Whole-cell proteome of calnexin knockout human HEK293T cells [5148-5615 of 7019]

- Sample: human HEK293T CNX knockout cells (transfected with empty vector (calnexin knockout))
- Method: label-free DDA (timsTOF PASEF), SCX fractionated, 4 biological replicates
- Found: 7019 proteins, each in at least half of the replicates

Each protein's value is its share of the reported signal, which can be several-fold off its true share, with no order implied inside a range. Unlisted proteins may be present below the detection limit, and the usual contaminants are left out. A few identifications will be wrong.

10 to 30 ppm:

| gene name | protein name |
| --- | --- |
| ABCB1 | ATP-dependent translocase ABCB1 |
| ABCB8 | Mitochondrial potassium channel ATP-binding subunit |
| ABHD11 | sn-1-specific diacylglycerol lipase ABHD11 |
| ABHD12 | Lysophosphatidylserine lipase ABHD12 |
| ABHD6 | Monoacylglycerol lipase ABHD6 |
| ABITRAM | Protein Abitram |
| ACD | Adrenocortical dysplasia protein homolog |
| ACSL6 | Long-chain-fatty-acid--CoA ligase 6 |
| ACTR6 | Actin-related protein 6 |
| ACVR2A | Activin receptor type-2A |
| ADAT3 | Probable inactive tRNA-specific adenosine deaminase-like protein 3 |
| AGA | N(4)-(beta-N-acetylglucosaminyl)-L-asparaginase |
| ALKBH1 | Nucleic acid dioxygenase ALKBH1 |
| ALKBH4 | Alpha-ketoglutarate-dependent dioxygenase alkB homolog 4 |
| ALKBH7 | Alpha-ketoglutarate-dependent dioxygenase alkB homolog 7, mitochondrial |
| AMOTL1 | Angiomotin-like protein 1 |
| ANKRD16 | Ankyrin repeat domain-containing protein 16 |
| ANKRD27 | Ankyrin repeat domain-containing protein 27 |
| ANKRD40 | Ankyrin repeat domain-containing protein 40 |
| ANKRD50 | Ankyrin repeat domain-containing protein 50 |
| ANO6 | Anoctamin-6 |
| ANXA3 | Annexin A3 |
| AP4E1 | AP-4 complex subunit epsilon-1 |
| APBA2 | Amyloid-beta A4 precursor protein-binding family A member 2 |
| APOBEC3C | DNA dC->dU-editing enzyme APOBEC-3C |
| APP | Amyloid-beta precursor protein |
| APPL2 | DCC-interacting protein 13-beta |
| APTX | Aprataxin |
| ARHGAP18 | Rho GTPase-activating protein 18 |
| ARHGEF10 | Rho guanine nucleotide exchange factor 10 |
| ARHGEF11 | Rho guanine nucleotide exchange factor 11 |
| ARHGEF16 | Rho guanine nucleotide exchange factor 16 |
| ARHGEF26 | Rho guanine nucleotide exchange factor 26 |
| ARID2 | AT-rich interactive domain-containing protein 2 |
| ARL15 | ADP-ribosylation factor-like protein 15 |
| ASAH1 | Acid ceramidase |
| ATF7 | Cyclic AMP-dependent transcription factor ATF-7 |
| ATG13 | Autophagy-related protein 13 |
| ATG2A | Autophagy-related protein 2 homolog A |
| ATG4A | Cysteine protease ATG4A |
| ATL1 | Atlastin-1 |
| ATP13A3 | Polyamine-transporting ATPase 13A3 |
| ATP5PF | ATP synthase peripheral stalk subunit F6, mitochondrial |
| ATP7A | Copper-transporting ATPase 1 |
| ATRX | Transcriptional regulator ATRX |
| ATXN3 | Ataxin-3 |
| AVEN | Cell death regulator Aven |
| B4GALT1 | Beta-1,4-galactosyltransferase 1 |
| BAG1 | BAG family molecular chaperone regulator 1 |
| BARD1 | BRCA1-associated RING domain protein 1 |
| BCAS3 | BCAS3 microtubule associated cell migration factor |
| BMI1 | Polycomb complex protein BMI-1 |
| BORCS5 | BLOC-1-related complex subunit 5 |
| BRAF | Serine/threonine-protein kinase B-raf |
| BRF1 | Transcription factor IIIB 90 kDa subunit |
| BTD | Biotinidase |
| C12orf57 | Protein C10 |
| C1orf198 | Uncharacterized protein C1orf198 |
| C2CD2L | Phospholipid transfer protein C2CD2L |
| C5orf22 | UPF0489 protein C5orf22 |
| C6orf120 | UPF0669 protein C6orf120 |
| C8orf82 | UPF0598 protein C8orf82 |
| CAMSAP1 | Calmodulin-regulated spectrin-associated protein 1 |
| CANT1 | Soluble calcium-activated nucleotidase 1 |
| CAPN7 | Calpain-7 |
| CARNMT1 | Carnosine N-methyltransferase |
| CBLL1 | E3 ubiquitin-protein ligase Hakai |
| CBR3 | Carbonyl reductase [NADPH] 3 |
| CCDC126 | Coiled-coil domain-containing protein 126 |
| CCDC127 | Coiled-coil domain-containing protein 127 |
| CCDC137 | Coiled-coil domain-containing protein 137 |
| CCDC174 | Coiled-coil domain-containing protein 174 |
| CCDC28A | Coiled-coil domain-containing protein 28A |
| CCDC28B | Coiled-coil domain-containing protein 28B |
| CCDC85B | Coiled-coil domain-containing protein 85B |
| CCDC9 | Coiled-coil domain-containing protein 9 |
| CCNL1 | Cyclin-L1 |
| CCP110 | Centriolar coiled-coil protein of 110 kDa |
| CD302 | CD302 antigen |
| CD320 | CD320 antigen |
| CDC42EP1 | Cdc42 effector protein 1 |
| CDK5RAP2 | CDK5 regulatory subunit-associated protein 2 |
| CENPK | Centromere protein K |
| CEP135 | Centrosomal protein of 135 kDa |
| CEP170B | Centrosomal protein of 170 kDa protein B |
| CEP250 | Centrosome-associated protein CEP250 |
| CEP290 | Centrosomal protein of 290 kDa |
| CEP350 | Centrosome-associated protein 350 |
| CEP44 | Centrosomal protein of 44 kDa |
| CEP95 | Centrosomal protein of 95 kDa |
| CERS1 | Ceramide synthase 1 |
| CHM | Rab proteins geranylgeranyltransferase component A 1 |
| CHN1 | N-chimaerin |
| CHSY1 | Chondroitin sulfate synthase 1 |
| CLCN3 | H(+)/Cl(-) exchange transporter 3 |
| CNPY4 | Protein canopy homolog 4 |
| COA6 | Cytochrome c oxidase assembly factor 6 homolog |
| COL6A1 | Collagen alpha-1(VI) chain |
| COMMD7 | COMM domain-containing protein 7 |
| CRAMP1 | Protein cramped-like |
| CROT | Peroxisomal carnitine O-octanoyltransferase |
| CSPP1 | Centrosome and spindle pole-associated protein 1 |
| CST3 | Cystatin-C |
| CTDSPL2 | CTD small phosphatase-like protein 2 |
| CTSL | Procathepsin L |
| CUL7 | Cullin-7 |
| CYLD | Ubiquitin carboxyl-terminal hydrolase CYLD |
| DCAF10 | DDB1- and CUL4-associated factor 10 |
| DCAF8 | DDB1- and CUL4-associated factor 8 |
| DENND11 | DENN domain-containing protein 11 |
| DGUOK | Deoxyguanosine kinase, mitochondrial |
| DIPK1B | Divergent protein kinase domain 1B |
| DIS3L2 | DIS3-like exonuclease 2 |
| DMXL2 | DmX-like protein 2 |
| DNA2 | DNA replication ATP-dependent helicase/nuclease DNA2 |
| DNAJC12 | DnaJ homolog subfamily C member 12 |
| DNAJC16 | DnaJ homolog subfamily C member 16 |
| DOCK11 | Dedicator of cytokinesis protein 11 |
| DSCC1 | Sister chromatid cohesion protein DCC1 |
| DVL1/DVL1P1 | Segment polarity protein dishevelled homolog DVL-1 |
| DYNC2LI1 | Cytoplasmic dynein 2 light intermediate chain 1 |
| DYRK1A | Dual specificity tyrosine-phosphorylation-regulated kinase 1A |
| E2F4 | Transcription factor E2F4 |
| EAF1 | ELL-associated factor 1 |
| EDEM3 | ER degradation-enhancing alpha-mannosidase-like protein 3 |
| EFNB1 | Ephrin-B1 |
| EI24 | Etoposide-induced protein 2.4 homolog |
| ELF1 | ETS-related transcription factor Elf-1 |
| ELF2 | ETS-related transcription factor Elf-2 |
| EML2 | Echinoderm microtubule-associated protein-like 2 |
| EPHB4 | Ephrin type-B receptor 4 |
| ERBB2 | Receptor tyrosine-protein kinase erbB-2 |
| ERI1 | 3'-5' exoribonuclease 1 |
| EXOG | Nuclease EXOG, mitochondrial |
| FAAP100 | Fanconi anemia core complex-associated protein 100 |
| FAM120B | Constitutive coactivator of peroxisome proliferator-activated receptor gamma |
| FAM120C | Constitutive coactivator of PPAR-gamma-like protein 2 |
| FAM177A1 | Protein FAM177A1 |
| FAM193B | Protein FAM193B |
| FAM3A | Protein FAM3A |
| FAM83H | Protein FAM83H |
| FBXL12 | F-box/LRR-repeat protein 12 |
| FCHSD2 | F-BAR and double SH3 domains protein 2 |
| FHIP1B | FHF complex subunit HOOK-interacting protein 1B |
| FHIP2A | FHF complex subunit HOOK interacting protein 2A |
| FIBP | Acidic fibroblast growth factor intracellular-binding protein |
| FKBP9 | Peptidyl-prolyl cis-trans isomerase FKBP9 |
| FNBP1L | Formin-binding protein 1-like |
| FRA10AC1 | Protein FRA10AC1 |
| FRMD8 | FERM domain-containing protein 8 |
| FYTTD1 | UAP56-interacting factor |
| GALNT16 | Polypeptide N-acetylgalactosaminyltransferase 16 |
| GCHFR | GTP cyclohydrolase 1 feedback regulatory protein |
| GDAP2 | Ganglioside-induced differentiation-associated protein 2 |
| GLCE | D-glucuronyl C5-epimerase |
| GLRX2 | Glutaredoxin-2, mitochondrial |
| GNAO1 | Guanine nucleotide-binding protein G(o) subunit alpha |
| GOLGA7 | Golgin subfamily A member 7 |
| GOLM2 | Protein GOLM2 |
| GOLT1B | Vesicle transport protein GOT1B |
| GPAA1 | GPI-anchor transamidase component GPAA1 |
| GPBP1 | Vasculin |
| GPX8 | Probable glutathione peroxidase 8 |
| GRB10 | Growth factor receptor-bound protein 10 |
| GTF3A | Transcription factor IIIA |
| GTPBP8 | GTP-binding protein 8 |
| GULP1 | PTB domain-containing engulfment adapter protein 1 |
| HABP4 | Intracellular hyaluronan-binding protein 4 |
| HDAC3 | Histone deacetylase 3 |
| HEATR5A | HEAT repeat-containing protein 5A |
| HERC5 | E3 ISG15--protein ligase HERC5 |
| HIRA | Protein HIRA |
| HJURP | Holliday junction recognition protein |
| HOMER2 | Homer protein homolog 2 |
| HOXC9 | Homeobox protein Hox-C9 |
| HPS3 | BLOC-2 complex member HPS3 |
| HPS5 | BLOC-2 complex member HPS5 |
| HSD17B8 | (3R)-3-hydroxyacyl-CoA dehydrogenase |
| HSPA2 | Heat shock-related 70 kDa protein 2 |
| HYKK | Hydroxylysine kinase |
| ICE2 | Little elongation complex subunit 2 |
| IFT122 | Intraflagellar transport protein 122 homolog |
| IFT52 | Intraflagellar transport protein 52 homolog |
| IFT57 | Intraflagellar transport protein 57 homolog |
| ILRUN | Protein ILRUN |
| IMP3 | U3 small nucleolar ribonucleoprotein protein IMP3 |
| IMP4 | U3 small nucleolar ribonucleoprotein protein IMP4 |
| IMPA2 | Inositol monophosphatase 2 |
| INCENP | Inner centromere protein |
| INPP5B | Type II inositol 1,4,5-trisphosphate 5-phosphatase |
| INSR | Insulin receptor |
| INTS10 | Integrator complex subunit 10 |
| INTS5 | Integrator complex subunit 5 |
| INTS6 | Integrator complex subunit 6 |
| IPO13 | Importin-13 |
| ITFG2 | KICSTOR complex protein ITFG2 |
| ITGAV | Integrin alpha-V |
| ITGB3BP | Centromere protein R |
| JADE1 | Protein Jade-1 |
| JAM3 | Junctional adhesion molecule C |
| JMY | Junction-mediating and -regulatory protein |
| KAT2A | Histone acetyltransferase KAT2A |
| KCTD2 | BTB/POZ domain-containing protein KCTD2 |
| KDM1B | Lysine-specific histone demethylase 2 |
| KDM3A | Lysine-specific demethylase 3A |
| KDM4A | Lysine-specific demethylase 4A |
| KDM4B | Lysine-specific demethylase 4B |
| KDM5C | Lysine-specific demethylase 5C |
| KHDRBS3 | KH domain-containing, RNA-binding, signal transduction-associated protein 3 |
| KHK | Ketohexokinase |
| KIAA0319L | Dyslexia-associated protein KIAA0319-like protein |
| KIAA0930 | Uncharacterized protein KIAA0930 |
| KIF13A | Kinesin-like protein KIF13A |
| KIF1C | Kinesin-like protein KIF1C |
| KLF3 | Krueppel-like factor 3 |
| KPNA5 | Importin subunit alpha-6 |
| KPTN | KICSTOR complex protein kaptin |
| LDLR | Low-density lipoprotein receptor |
| LIG4 | DNA ligase 4 |
| LIN37 | Protein lin-37 homolog |
| LIN54 | Protein lin-54 homolog |
| LRCH2 | Leucine-rich repeat and calponin homology domain-containing protein 2 |
| LRRC8A | Volume-regulated anion channel subunit LRRC8A |
| LYSMD1 | LysM and putative peptidoglycan-binding domain-containing protein 1 |
| MAD2L1BP | MAD2L1-binding protein |
| MAF1 | Repressor of RNA polymerase III transcription MAF1 homolog |
| MAGI1 | Membrane-associated guanylate kinase, WW and PDZ domain-containing protein 1 |
| MAK16 | Protein MAK16 homolog |
| MAN1A1 | Mannosyl-oligosaccharide 1,2-alpha-mannosidase IA |
| MAN1A2 | Mannosyl-oligosaccharide 1,2-alpha-mannosidase IB |
| MAP3K21 | Mitogen-activated protein kinase kinase kinase 21 |
| MAPRE3 | Microtubule-associated protein RP/EB family member 3 |
| MARK3 | MAP/microtubule affinity-regulating kinase 3 |
| MBIP | MAP3K12-binding inhibitory protein 1 |
| MCAM | Cell surface glycoprotein MUC18 |
| MCM10 | Protein MCM10 homolog |
| MCM8 | DNA helicase MCM8 |
| MCUR1 | Mitochondrial calcium uniporter regulator 1 |
| MED31 | Mediator of RNA polymerase II transcription subunit 31 |
| MED9 | Mediator of RNA polymerase II transcription subunit 9 |
| MEX3C | RNA-binding E3 ubiquitin-protein ligase MEX3C |
| MGARP | Protein MGARP |
| Mgu | Uroporphyrinogen-III synthase |
| MIB1 | E3 ubiquitin-protein ligase MIB1 |
| MIS12 | Protein MIS12 homolog |
| MLLT1 | Protein ENL |
| MLXIP | MLX-interacting protein |
| MLYCD | Malonyl-CoA decarboxylase, mitochondrial |
| MMADHC | Cobalamin trafficking protein CblD |
| MMS22L | Protein MMS22-like |
| MPDZ | Multiple PDZ domain protein |
| MPHOSPH9 | M-phase phosphoprotein 9 |
| MPP7 | MAGUK p55 subfamily member 7 |
| MRM2 | rRNA methyltransferase 2, mitochondrial |
| MRPL35 | Large ribosomal subunit protein bL35m |
| MSX2 | Homeobox protein MSX-2 |
| MTERF3 | Transcription termination factor 3, mitochondrial |
| MTF2 | Metal-response element-binding transcription factor 2 |
| MTFR1 | Mitochondrial fission regulator 1 |
| MTIF3 | Translation initiation factor IF-3, mitochondrial |
| MTMR12 | Myotubularin-related protein 12 |
| MTO1 | 5-taurinomethyluridine-[tRNA] synthase subunit MTO1, mitochondrial |
| MTRF1L | Peptide chain release factor 1-like, mitochondrial |
| MTX3 | Metaxin-3 |
| MYO18A | Unconventional myosin-XVIIIa |
| MYSM1 | Deubiquitinase MYSM1 |
| MZT1 | Mitotic-spindle organizing protein 1 |
| N4BP2 | NEDD4-binding protein 2 |
| NCEH1 | Neutral cholesterol ester hydrolase 1 |
| NCK2 | Cytoplasmic protein NCK2 |
| NCOA6 | Nuclear receptor coactivator 6 |
| NCOA7 | Nuclear receptor coactivator 7 |
| NCOR2 | Nuclear receptor corepressor 2 |
| NEK1 | Serine/threonine-protein kinase Nek1 |
| NEU1 | Sialidase-1 |
| NEURL4 | Neuralized-like protein 4 |
| NMRAL1 | NmrA-like family domain-containing protein 1 |
| NOCT | Nocturnin |
| NSD2 | Histone-lysine N-methyltransferase NSD2 |
| NUFIP1 | FMR1-interacting protein NUFIP1 |
| NUMB | Protein numb homolog |
| NXT2 | NTF2-related export protein 2 |
| ODF2 | Outer dense fiber protein 2 |
| OSBPL1A | Oxysterol-binding protein-related protein 1 |
| OXR1 | Oxidation resistance protein 1 |
| P3H4 | Endoplasmic reticulum protein SC65 |
| PACS1 | Phosphofurin acidic cluster sorting protein 1 |
| PARD3 | Partitioning defective 3 homolog |
| PARP16 | Protein mono-ADP-ribosyltransferase PARP16 |
| PASK | PAS domain-containing serine/threonine-protein kinase |
| PCGF5 | Polycomb group RING finger protein 5 |
| PCIF1 | mRNA (2'-O-methyladenosine-N(6)-)-methyltransferase |
| PDK2 | [Pyruvate dehydrogenase (acetyl-transferring)] kinase isozyme 2, mitochondrial |
| PDLIM4 | PDZ and LIM domain protein 4 |
| PDSS2 | All trans-polyprenyl-diphosphate synthase PDSS2 |
| PET100 | Protein PET100 homolog, mitochondrial |
| PEX1 | Peroxisomal ATPase PEX1 |
| PFKFB3 | 6-phosphofructo-2-kinase/fructose-2,6-bisphosphatase 3 |
| PHF14 | PHD finger protein 14 |
| PHKA2 | Phosphorylase b kinase regulatory subunit alpha, liver isoform |
| PHLDB1 | Pleckstrin homology-like domain family B member 1 |
| PHYHD1 | Phytanoyl-CoA dioxygenase domain-containing protein 1 |
| PIAS2 | E3 SUMO-protein ligase PIAS2 |
| PIBF1 | Progesterone-induced-blocking factor 1 |
| PIP5K1A | Phosphatidylinositol 4-phosphate 5-kinase type-1 alpha |
| PLCD3 | 1-phosphatidylinositol 4,5-bisphosphate phosphodiesterase delta-3 |
| PLD3 | 5'-3' exonuclease PLD3 |
| PLEKHA1 | Pleckstrin homology domain-containing family A member 1 |
| PLGRKT | Plasminogen receptor (KT) |
| PMF1 | Polyamine-modulated factor 1 |
| PNISR | Arginine/serine-rich protein PNISR |
| PNMA1 | Paraneoplastic antigen Ma1 |
| PODXL | Podocalyxin |
| PODXL2 | Podocalyxin-like protein 2 |
| POLR2K | DNA-directed RNA polymerases I, II, and III subunit RPABC4 |
| POP4 | Ribonuclease P protein subunit p29 |
| PPIC | Peptidyl-prolyl cis-trans isomerase C |
| PPIP5K2 | Inositol hexakisphosphate and diphosphoinositol-pentakisphosphate kinase 2 |
| PPP1R11 | E3 ubiquitin-protein ligase PPP1R11 |
| PPP1R13B | Apoptosis-stimulating of p53 protein 1 |
| PRKAB2 | 5'-AMP-activated protein kinase subunit beta-2 |
| PRKRIP1 | PRKR-interacting protein 1 |
| PRMT9 | Protein arginine N-methyltransferase 9 |
| PRR14L | Protein PRR14L |
| PSMC3IP | Homologous-pairing protein 2 homolog |
| PTCD2 | Pentatricopeptide repeat-containing protein 2, mitochondrial |
| PTGR3 | Prostaglandin reductase 3 |
| PTP4A1 | Protein tyrosine phosphatase type IVA 1 |
| PUS7L | Pseudouridylate synthase PUS7L |
| PYGO2 | Pygopus homolog 2 |
| R3HCC1L | Coiled-coil domain-containing protein R3HCC1L |
| RAB11A | Ras-related protein Rab-11A |
| RAB22A | Ras-related protein Rab-22A |
| RAB24 | Ras-related protein Rab-24 |
| RAB34 | Ras-related protein Rab-34 |
| RAB3A | Ras-related protein Rab-3A |
| RABEP2 | Rab GTPase-binding effector protein 2 |
| RABL2B/RABL2A | Rab-like protein 2B |
| RASSF7 | Ras association domain-containing protein 7 |
| RC3H1 | Roquin-1 |
| RCE1 | CAAX prenyl protease 2 |
| RCHY1 | RING finger and CHY zinc finger domain-containing protein 1 |
| RETREG2 | Reticulophagy regulator 2 |
| RLF | Zinc finger protein Rlf |
| RMI1 | RecQ-mediated genome instability protein 1 |
| RMI2 | RecQ-mediated genome instability protein 2 |
| RNASEH1 | Ribonuclease H1 |
| RNF10 | E3 ubiquitin-protein ligase RNF10 |
| RNF123 | E3 ubiquitin-protein ligase RNF123 |
| RNF31 | E3 ubiquitin-protein ligase RNF31 |
| ROBO1 | Roundabout homolog 1 |
| RPAIN | RPA-interacting protein |
| RPL34 | Large ribosomal subunit protein eL34 |
| RPP14 | Ribonuclease P protein subunit p14 |
| RPS6KC1 | Ribosomal protein S6 kinase delta-1 |
| RREB1 | Ras-responsive element-binding protein 1 |
| RUSC1 | AP-4 complex accessory subunit RUSC1 |
| SDHAF3 | Succinate dehydrogenase assembly factor 3, mitochondrial |
| SEC14L2 | SEC14-like protein 2 |
| SENP1 | Sentrin-specific protease 1 |
| SERPINB9 | Serpin B9 |
| SFXN2 | Sideroflexin-2 |
| SIKE1 | Suppressor of IKBKE 1 |
| SINHCAF | SIN3-HDAC complex-associated factor |
| SLC12A7 | Solute carrier family 12 member 7 |
| SLC25A25 | Mitochondrial adenyl nucleotide antiporter SLC25A25 |
| SLC25A29 | Mitochondrial basic amino acids transporter |
| SLC25A32 | Solute carrier family 25 member 32 |
| SLC27A3 | Long-chain fatty acid transport protein 3 |
| SLC29A1 | Equilibrative nucleoside transporter 1 |
| SLC33A1 | Acetyl-coenzyme A transporter 1 |
| SLC35A2 | UDP-galactose translocator |
| SLC44A1 | Choline transporter-like protein 1 |
| SLC5A3 | Sodium/myo-inositol cotransporter |
| SLITRK5 | SLIT and NTRK-like protein 5 |
| SLMAP | Sarcolemmal membrane-associated protein |
| SMAD3 | Mothers against decapentaplegic homolog 3 |
| SMG6 | Telomerase-binding protein EST1A |
| SNAPC1 | snRNA-activating protein complex subunit 1 |
| SNIP1 | Smad nuclear-interacting protein 1 |
| SNX8 | Sorting nexin-8 |
| SOS1 | Son of sevenless homolog 1 |
| SP2 | Transcription factor Sp2 |
| SPOUT1 | 28S rRNA (uridine-N(3))-methyltransferase |
| SPRYD3 | SPRY domain-containing protein 3 |
| SRCIN1 | SRC kinase signaling inhibitor 1 |
| SS18 | Protein SSXT |
| SSBP3/SSBP4 | Single-stranded DNA-binding protein 3 |
| STARD3 | StAR-related lipid transfer protein 3 |
| STBD1 | Starch-binding domain-containing protein 1 |
| STIM2 | Stromal interaction molecule 2 |
| STK32C | Serine/threonine-protein kinase 32C |
| STRADA | STE20-related kinase adapter protein alpha |
| STX16 | Syntaxin-16 |
| STX3 | Syntaxin-3 |
| STXBP5 | Syntaxin-binding protein 5 |
| SUPT20H | Transcription factor SPT20 homolog |
| SYDE2 | Rho GTPase-activating protein SYDE2 |
| SYNJ1 | Synaptojanin-1 |
| SZT2 | KICSTOR complex protein SZT2 |
| TAF9 | Transcription initiation factor TFIID subunit 9 |
| TAOK3 | Serine/threonine-protein kinase TAO3 |
| TBC1D17 | TBC1 domain family member 17 |
| TBC1D22A | TBC1 domain family member 22A |
| TBC1D2B | TBC1 domain family member 2B |
| TCEAL4 | Transcription elongation factor A protein-like 4 |
| TCF20 | Transcription factor 20 |
| TCP11L1 | T-complex protein 11-like protein 1 |
| TDG | G/T mismatch-specific thymine DNA glycosylase |
| TENT4B | Terminal nucleotidyltransferase 4B |
| TFAP4 | Transcription factor AP-4 |
| TGFBRAP1 | Transforming growth factor-beta receptor-associated protein 1 |
| THEM4 | Acyl-coenzyme A thioesterase THEM4 |
| THTPA | Thiamine-triphosphatase |
| THUMPD2 | U6 snRNA (guanine-N(2))-methyltransferase THUMPD2 |
| TIMM9 | Mitochondrial import inner membrane translocase subunit Tim9 |
| TIMP3 | Metalloproteinase inhibitor 3 |
| TMEM126B | Complex I assembly factor TMEM126B, mitochondrial |
| TMEM68 | DGAT1/2-independent enzyme synthesizing storage lipids |
| TMEM9 | Proton-transporting V-type ATPase complex assembly regulator TMEM9 |
| TMOD1 | Tropomodulin-1 |
| TMOD2 | Tropomodulin-2 |
| TNIP1 | TNFAIP3-interacting protein 1 |
| TONSL | Tonsoku-like protein |
| TOP2A | DNA topoisomerase 2-alpha |
| TPBG | Trophoblast glycoprotein |
| TRAPPC2L | Trafficking protein particle complex subunit 2-like protein |
| TRIM13 | E3 ubiquitin-protein ligase TRIM13 |
| TRIM24 | Transcription intermediary factor 1-alpha |
| TRIM3 | Tripartite motif-containing protein 3 |
| TRIM4 | E3 ubiquitin-protein ligase TRIM4 |
| TRPC4AP | Short transient receptor potential channel 4-associated protein |
| TRUB2 | Pseudouridylate synthase TRUB2, mitochondrial |
| TSPAN6 | Tetraspanin-6 |
| TTC21B | Tetratricopeptide repeat protein 21B |
| TTC39C | Tetratricopeptide repeat protein 39C |
| TTC7B | Tetratricopeptide repeat protein 7B |
| TUBGCP6 | Gamma-tubulin complex component 6 |
| TYSND1 | Peroxisomal leader peptide-processing protease |
| UACA | Uveal autoantigen with coiled-coil domains and ankyrin repeats |
| UBN2 | Ubinuclein-2 |
| UBR3 | E3 ubiquitin-protein ligase UBR3 |
| UBXN2B | UBX domain-containing protein 2B |
| UGT8 | 2-hydroxyacylsphingosine 1-beta-galactosyltransferase |
| USP32 | Ubiquitin carboxyl-terminal hydrolase 32 |
| USP38 | Ubiquitin carboxyl-terminal hydrolase 38 |
| UTP23 | rRNA-processing protein UTP23 homolog |
| VAMP4 | Vesicle-associated membrane protein 4 |
| VARS2 | Valine--tRNA ligase, mitochondrial |
| VEZT | Vezatin |
| VPS8 | Vacuolar protein sorting-associated protein 8 homolog |
| WASHC2C | WASH complex subunit 2C |
| WASHC3 | WASH complex subunit 3 |
| WDR59 | GATOR2 complex protein WDR59 |
| WDR83 | WD repeat domain-containing protein 83 |
| WLS | Protein wntless homolog |
| XPC | DNA repair protein complementing XP-C cells |
| YPEL5 | Protein yippee-like 5 |
| ZBTB9 | Zinc finger and BTB domain-containing protein 9 |
| ZC3H18 | Zinc finger CCCH domain-containing protein 18 |
| ZC3H7B | Zinc finger CCCH domain-containing protein 7B |
| ZFAND6 | AN1-type zinc finger protein 6 |
| ZFPL1 | Zinc finger protein-like 1 |
| ZFYVE21 | Zinc finger FYVE domain-containing protein 21 |
| ZHX2 | Zinc fingers and homeoboxes protein 2 |
| ZNF277 | Zinc finger protein 277 |
| ZNF444 | Zinc finger protein 444 |
| ZNF746 | Zinc finger protein 746 |